Mbl1 (Mannose-binding protein A) in Rattus norvegicus [P19999]

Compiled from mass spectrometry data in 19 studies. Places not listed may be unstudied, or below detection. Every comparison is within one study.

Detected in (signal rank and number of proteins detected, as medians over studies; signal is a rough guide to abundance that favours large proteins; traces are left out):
• blood serum	no. 100 of 660 (2 studies, 49 to 160)
• blood plasma	no. 130 of 670 (2 studies, 100 to 150)
• blood	no. 670 of 1400 (1 study)
• liver	no. 1400 of 3300 (10 studies, middle half 1100 to 1800)
• glomerulus	no. 2100 of 6200 (1 study)
• kidney	no. 3200 of 7600 (2 studies, 2800 to 3500)
• right atrium	no. 3400 of 5700 (1 study)
• heart	no. 3700 of 6500 (2 studies, 2800 to 4500)
• left atrium	no. 3700 of 5600 (1 study)
• left ventricle	no. 3600 of 5400 (1 study)
• right ventricle	no. 3600 of 5300 (1 study)

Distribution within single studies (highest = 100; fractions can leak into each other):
• liver 100, heart 21, kidney 9, lung 7

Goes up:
• lung tissue of rats | 3 h after oleic acid vs before treatment | 4.1x (n=3)
• lung tissue of rats | 6 h after oleic acid vs before treatment | 3.1x (n=3)

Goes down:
• blood serum of adult rats | Walker 256 tumour-bearing vs healthy control, both sedentary | 1.5x (n=5)

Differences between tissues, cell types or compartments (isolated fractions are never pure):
• Rattus norvegicus | brain vs liver | quantified only in liver (n=3)
• femoral bone tissue of rats | defect callus with scaffold vs contralateral bone, diabetic rats, 21 days | 1.4x lower (n=4)
• Rattus norvegicus | kidney vs liver | quantified only in liver (n=3)
• Rattus norvegicus | tubules vs glomeruli, after ex vivo perifusion | 8.6x lower (n=3)
• Rattus norvegicus | liver vs brain | quantified only in liver (n=8, technical repeats)
• Rattus norvegicus | testis vs liver, both fresh frozen | 4.5x lower (n=4)
• Rattus norvegicus | testis vs liver | quantified only in liver (n=3)